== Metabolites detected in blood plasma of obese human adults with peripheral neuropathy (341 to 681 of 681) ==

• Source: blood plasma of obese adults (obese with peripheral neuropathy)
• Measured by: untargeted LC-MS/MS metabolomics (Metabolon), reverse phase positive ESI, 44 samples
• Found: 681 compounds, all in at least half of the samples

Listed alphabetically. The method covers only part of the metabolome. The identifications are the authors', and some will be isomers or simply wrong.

• FA 7:1;DC (tentative)
• FA 8:0
• FAD — detected in 37 of 44
• Formiminoglutamic acid
• Fructose
• Fructosyllysine
• Fumaric acid
• Galactonic acid — detected in 37 of 44
• gamma-Carboxyglutamic acid — detected in 39 of 44
• gamma-CEHC
• gamma-CEHC glucuronide (tentative) — detected in 29 of 44
• gamma-Glutamyl-2-aminobutyric acid — detected in 32 of 44
• gamma-Glutamyl-epsilon-lysine — detected in 33 of 44
• gamma-Glutamylcitrulline (tentative)
• gamma-Glutamylglutamic acid
• gamma-Glutamylglutamine
• gamma-Glutamylglycine
• gamma-Glutamylhistidine
• gamma-Glutamylisoleucine (tentative)
• gamma-Glutamylleucine
• gamma-Glutamyllysine
• gamma-Glutamylmethionine
• gamma-Glutamylphenylalanine
• gamma-Glutamylthreonine
• gamma-Glutamyltryptophan — detected in 40 of 44
• gamma-Glutamyltyrosine — detected in 36 of 44
• gamma-Glutamylvaline
• gamma-Tocopherol or beta-Tocopherol
• Gentisic acid — detected in 41 of 44
• Gluconic acid
• Glucose
• Glucuronic acid
• Glutamic acid
• Glutamine
• Glutaric acid
• Glyceric acid
• Glycerol
• Glycerophosphocholine
• Glycerophosphoethanolamine
• Glycerophosphoglycerol — detected in 36 of 44
• Glycine
• Glycochenodeoxycholic acid
• Glycochenodeoxycholic acid 3-sulfate — detected in 43 of 44
• Glycochenodeoxycholic acid glucuronide — detected in 43 of 44
• Glycocholenic acid sulfate (tentative)
• Glycocholic acid
• Glycocholic acid glucuronide — detected in 27 of 44
• Glycodeoxycholic acid — detected in 38 of 44
• Glycodeoxycholic acid 3-sulfate — detected in 40 of 44
• Glycolithocholic acid — detected in 30 of 44
• Glycolithocholic acid sulfate (tentative)
• Glycomuricholic acid (tentative) — detected in 28 of 44
• Glycoursodeoxycholic acid — detected in 43 of 44
• Guaiacol sulfate
• Guanidinosuccinic acid — detected in 33 of 44
• Gulonic acid (tentative)
• Heme — detected in 36 of 44
• Hercynine (tentative) — detected in 25 of 44
• Hexadecanedioic acid
• Hexanoylglutamine — detected in 43 of 44
• Hippuric acid
• Histidine
• Homoarginine
• Homocitrulline
• Homostachydrine (tentative)
• Hydantoin-5-propionic acid
• Hydroquinone sulfate — detected in 36 of 44
• Hydroxy-CMPF (tentative)
• Hydroxyasparagine (tentative)
• Hydroxytrimethyllysine (tentative)
• Hyocholic acid — detected in 41 of 44
• Hypoxanthine
• Ibuprofen — detected in 22 of 44
• Imidazolelactic acid
• Imidazolepropionic acid
• Iminodiacetic acid
• IMP — detected in 33 of 44
• Indole-3-carboxaldehyde
• Indoleacetic acid
• Indoleacetylglutamine — detected in 28 of 44
• Indolelactic acid
• Indolepropionic acid — detected in 42 of 44
• Indoxyl sulfate
• Inosine
• Isobutyrylglycine — detected in 40 of 44
• Isocitric acid — detected in 43 of 44
• Isocitric lactone — detected in 41 of 44
• Isoleucine
• Isoursodeoxycholic acid
• Isovaleric acid
• Isovalerylglycine — detected in 39 of 44
• Kynurenic acid
• Kynurenine
• Lactic acid
• Lanthionine — detected in 38 of 44
• Leucine
• Leucylalanine — detected in 40 of 44
• Levulinic acid — detected in 29 of 44
• Linoleic acid
• Linoleoyl ethanolamide — detected in 43 of 44
• Linoleoylcholine (tentative) — detected in 43 of 44
• Lithocholic acid sulfate — detected in 41 of 44
• LPA 18:2 (tentative) — detected in 43 of 44
• LPG 16:0 (tentative)
• LPG 18:0 — detected in 31 of 44
• LPG 18:2 (tentative)
• LPS 18:0 (tentative)
• LPS 18:1 — detected in 36 of 44
• Lysine
• Maleic acid
• Malic acid
• Malonic acid
• Maltose
• Maltotetraose — detected in 43 of 44
• Maltotriose
• Mannitol or Sorbitol
• Mannonic acid (tentative)
• Mannose
• Metabolonic lactone sulfate
• Methionine
• Methionine sulfone
• Methionine sulfoxide
• Methyl 4-hydroxybenzoate sulfate — detected in 39 of 44
• Methyl glucopyranoside — detected in 32 of 44
• Methyl indole-3-acetate — detected in 36 of 44
• Methylmalonic acid
• Methylsuccinic acid
• myo-Inositol
• Myristic acid
• N,N,N-Trimethyl-alanylproline betaine
• N,N-Dimethylalanine — detected in 34 of 44
• N-Acetyl-1-methylhistidine (tentative) — detected in 26 of 44
• N-Acetyl-2-aminooctanoic acid (tentative)
• N-Acetyl-beta-alanine
• N-Acetylalanine
• N-Acetylalliin — detected in 28 of 44
• N-Acetylarginine
• N-Acetylasparagine — detected in 42 of 44
• N-Acetylaspartic acid
• N-Acetylcarnosine
• N-Acetylcitrulline — detected in 36 of 44
• N-Acetylglucosamine or N-Acetylgalactosamine
• N-Acetylglucosaminylasparagine — detected in 36 of 44
• N-Acetylglutamic acid
• N-Acetylglutamine
• N-Acetylglycine
• N-Acetylhistidine — detected in 42 of 44
• N-Acetylisoputreanine
• N-Acetylleucine
• N-Acetylmethionine
• N-Acetylneuraminic acid
• N-Acetylphenylalanine
• N-Acetylputrescine
• N-Acetylserine
• N-Acetyltaurine
• N-Acetylthreonine
• N-Acetyltryptophan — detected in 42 of 44
• N-Acetyltyrosine — detected in 38 of 44
• N-Acetylvaline
• N-Carbamoylaspartic acid — detected in 38 of 44
• N-delta-Acetylornithine
• N-Formylmethionine
• N-Methylhydroxyproline (tentative) — detected in 23 of 44
• N-Methylpipecolic acid
• N-Methylproline
• N-Oleoylserine — detected in 43 of 44
• N-Oleoyltaurine — detected in 42 of 44
• N-Oxalylglycine
• N-Palmitoylglycine
• N-Palmitoylserine — detected in 23 of 44
• N-Palmitoyltaurine — detected in 42 of 44
• N-Stearoyltaurine — detected in 39 of 44
• N1-Acetylspermidine or N8-Acetylspermidine — detected in 41 of 44
• N1-Methyl-2-pyridone-5-carboxamide
• N1-Methyl-4-pyridone-3-carboxamide — detected in 24 of 44
• N2,N2-Dimethylguanosine
• N2,N5-Diacetylornithine — detected in 32 of 44
• N2-Acetyl-N6,N6-dimethyllysine — detected in 25 of 44
• N2-Acetyl-N6-methyllysine — detected in 30 of 44
• N2-Acetyllysine — detected in 39 of 44
• N4-Acetylcytidine
• N6,N6,N6-Trimethyllysine
• N6,N6-Dimethyllysine
• N6-Acetyllysine
• N6-Carbamoylthreonyladenosine
• N6-Methyllysine
• N6-Succinyladenosine — detected in 37 of 44
• Nicotinamide — detected in 41 of 44
• Nonadecanoic acid
• Nonanoic acid
• O-Acetylhomoserine — detected in 42 of 44
• O-Sulfotyrosine
• Octadecadienedioic acid (tentative)
• Octadecanedioic acid
• Octadecenedioic acid (tentative)
• Oleamide
• Oleic acid or Vaccenic acid
• Oleoyl ethanolamide
• Oleoylcholine — detected in 43 of 44
• Ornithine
• Orotic acid
• Orotidine
• Oxalic acid
• Oxindole — detected in 41 of 44
• p-Cresol glucuronide (tentative) — detected in 43 of 44
• p-Cresol sulfate
• Palmitic acid
• Palmitoleic acid
• Palmitoyl ethanolamide
• Palmitoylcholine — detected in 43 of 44
• Pantoic acid — detected in 38 of 44
• Pantothenic acid
• Paraxanthine — detected in 37 of 44
• PE-Cer 18:1;O2/16:0 — detected in 40 of 44
• Pentadecanoic acid
• Pentonic acid (tentative) — detected in 43 of 44
• Perfluorooctanesulfonic acid
• Perfluorooctanoic acid
• PG 18:0/18:1 — detected in 42 of 44
• Phenol sulfate
• Phenylacetylglutamic acid — detected in 37 of 44
• Phenylacetylglutamine
• Phenylalanine
• Phenylalanylphenylalanine — detected in 22 of 44
• Phenylalanyltryptophan — detected in 39 of 44
• Phenyllactic acid
• Phenylpyruvic acid — detected in 43 of 44
• Phosphate
• Phosphocholine
• Phosphoethanolamine
• Phytanic acid
• Picolinic acid — detected in 33 of 44
• Picolinoylglycine — detected in 43 of 44
• Pimelic acid — detected in 25 of 44
• Pimeloylcarnitine or 3-Methyladipoylcarnitine — detected in 29 of 44
• Pipecolic acid
• Piperine
• Pregnanediol-3-glucuronide — detected in 41 of 44
• Pregnenediol sulfate (tentative)
• Pregnenetriol disulfate (tentative)
• Pregnenetriol sulfate (tentative)
• Pregnenolone sulfate — detected in 38 of 44
• Pristanic acid — detected in 30 of 44
• Pro-Hyp-Pro
• Proline
• Prolylglycine — detected in 27 of 44
• Propionylglycine — detected in 38 of 44
• Propyl 4-hydroxybenzoate sulfate — detected in 25 of 44
• PS 18:0/20:4 — detected in 36 of 44
• PS 18:0_18:1
• Pseudouridine
• Pyridoxal — detected in 37 of 44
• Pyroglutamic acid
• Pyroglutamine (tentative)
• Pyrraline — detected in 25 of 44
• Pyruvic acid
• Quinic acid — detected in 39 of 44
• Quinolinic acid — detected in 43 of 44
• Retinal
• Retinol
• Ribitol
• Riboflavin — detected in 25 of 44
• Ribonic acid
• Ribulonic acid or Xylulonic acid or Lyxonic acid (tentative) — detected in 39 of 44
• S-Adenosylhomocysteine — detected in 40 of 44
• S-Allylcysteine — detected in 33 of 44
• S-Methylcysteine
• S-Methylcysteine sulfoxide
• S-Sulfocysteine
• Saccharin — detected in 35 of 44
• Salicylic acid
• Salicyluric acid — detected in 42 of 44
• Salicyluric acid glucuronide (tentative) — detected in 30 of 44
• Sarcosine
• Sebacic acid — detected in 40 of 44
• Sedoheptulose — detected in 37 of 44
• Serine
• Serotonin — detected in 40 of 44
• SPB 16:1;O2 (tentative) — detected in 35 of 44
• Spermidine
• Spermine — detected in 41 of 44
• Sphingadienine — detected in 40 of 44
• Sphinganine
• Sphinganine 1-phosphate
• Sphingosine
• Sphingosine 1-phosphate
• Stachydrine
• Stearic acid
• Stearidonic acid
• Stearoyl ethanolamide
• Stearoylcholine (tentative) — detected in 43 of 44
• Suberic acid — detected in 39 of 44
• Succinic acid
• Succinimide
• Succinoyltaurine
• Succinylcarnitine
• Sucrose — detected in 31 of 44
• Sulfate (tentative)
• Tartronic acid — detected in 42 of 44
• Taurine
• Taurochenodeoxycholic acid — detected in 43 of 44
• Taurochenodeoxycholic acid 3-sulfate — detected in 26 of 44
• Taurocholenate sulfate (tentative)
• Taurocholic acid — detected in 39 of 44
• Taurodeoxycholic acid — detected in 39 of 44
• Taurodeoxycholic acid 3-sulfate — detected in 23 of 44
• Taurolithocholic acid 3-sulfate — detected in 40 of 44
• Tetradecadienedioic acid (tentative) — detected in 38 of 44
• Tetradecanedioic acid
• Theobromine
• Theophylline — detected in 42 of 44
• Thioproline
• Threonic acid
• Threonine
• Thymol sulfate — detected in 43 of 44
• Thyroxine
• Tiglylcarnitine — detected in 43 of 44
• trans-2-Hexenoylglycine — detected in 36 of 44
• trans-4-Hydroxyproline
• Tridecenedioic acid (tentative)
• Trigonelline
• Trimethylamine N-oxide
• Tryptophan
• Tryptophan betaine
• Tyramine O-sulfate — detected in 29 of 44
• Tyrosine
• Umbelliferone sulfate — detected in 28 of 44
• Undecanedioic acid — detected in 32 of 44
• Uracil — detected in 40 of 44
• Urea
• Uric acid
• Uridine
• Urocanic acid
• Ursodeoxycholic acid — detected in 32 of 44
• Valine
• Valylglycine — detected in 33 of 44
• Vanillactic acid — detected in 38 of 44
• Vanillylmandelic acid
• Xanthine
• Xanthurenic acid — detected in 35 of 44
• Xylose — detected in 35 of 44